# Tle6 Transducin-like enhancer protein 6, Mus musculus [Q9WVB3]

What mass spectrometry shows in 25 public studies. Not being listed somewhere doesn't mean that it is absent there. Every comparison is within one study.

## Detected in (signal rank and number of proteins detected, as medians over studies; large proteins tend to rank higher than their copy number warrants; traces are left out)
- germinal vesicle oocytes [no. 6 of 3800 (2 studies, 2 to 10)]
- 2-cell embryo [no. 6 of 1800 (2 studies, 6 to 7)]
- 4-cell embryo [no. 6 of 1700 (4 studies, 5 to 18)]
- late 1-cell embryo [no. 12 of 5200 (2 studies, 5 to 18)]
- late 2-cell embryo [no. 12 of 5200 (2 studies, 5 to 18)]
- full-grown oocytes [no. 9 of 3200 (2 studies, 7 to 11)]
- 8-cell embryo [no. 8 of 1900 (4 studies, 6 to 16)]
- 1-cell embryo [no. 8 of 2000 (2 studies, 8 to 9)]
- MII oocytes [no. 14 of 3800 (4 studies, 3 to 18)]
- morula [no. 12 of 2400 (4 studies, 3 to 16)]
- metaphase II oocytes [no. 10 of 1600 (1 study)]
- mini-oocytes [no. 20 of 6000 (1 study)]
- oocytes [no. 22 of 2000 (8 studies, middle half 16 to 33)]
- oocytes and preimplantation embryos [no. 28 of 2600 (1 study)]
- blastocyst [no. 65 of 4200 (5 studies, 11 to 1600)]
- ovary [no. 1100 of 6900 (2 studies, 150 to 2000)]
- Hepa 1-6 cells [no. 4500 of 7800 (1 study)]
- NIH-3T3 cells [no. 4400 of 6800 (1 study)]

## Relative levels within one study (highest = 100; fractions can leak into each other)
- 8-cell embryo 100, germinal vesicle oocytes 98, 4-cell embryo 97, 2-cell embryo 92, down to blastocyst 38
- morula 100, late 2-cell embryo 99, 4-cell embryo 96, late 1-cell embryo 91, down to blastocyst 27

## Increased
- postnatal day 5 vs day 2 [oocytes isolated from mouse ovaries]: 33× (n=6)
- postnatal day 10 vs day 5 [oocytes isolated from mouse ovaries]: 2.1× (n=6)
- postnatal day 15 vs day 10 [oocytes isolated from mouse ovaries]: 1.6× (n=6)

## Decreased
- blastocyst vs full-grown oocyte [blastocysts from C57BL/6J female x PWK/PhJ male mice, cultured in vitro from 8-cell embryos vs full-grown oocytes of C57BL/6J female mice]: 32× (n=2)
- Compound 27 Elovl1 inhibitor (5 days) vs vehicle [cytoplasmic fraction of bone marrow cells from INR leukemic mice co-cultured with bone marrow endothelial cells]: 1.5× (n=3)
- 4F mini-oocytes (day 21) vs in vivo fully grown oocytes [oocyte-like cells (mini-oocytes) induced in culture from mouse embryonic stem cells vs fully grown oocytes collected from ovaries of mice]: 4.9× (n=3)
- 8F mini-oocytes (day 21) vs in vivo fully grown oocytes [oocyte-like cells (mini-oocytes) induced in culture from mouse embryonic stem cells vs fully grown oocytes collected from ovaries of mice]: 4× (n=3)
- Tle6 homozygous knockout vs Tle6 heterozygous [germinal vesicle oocytes of Tle6 mutant mice]: 51× (n=3)

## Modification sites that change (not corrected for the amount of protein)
- S209 phosphorylation (Q9WVB3): day 3 vs day 1 after plating, wild-type Erk1 [mouse NIH3T3 cell clones stably expressing human Erk1]: 3.8× higher (n=3)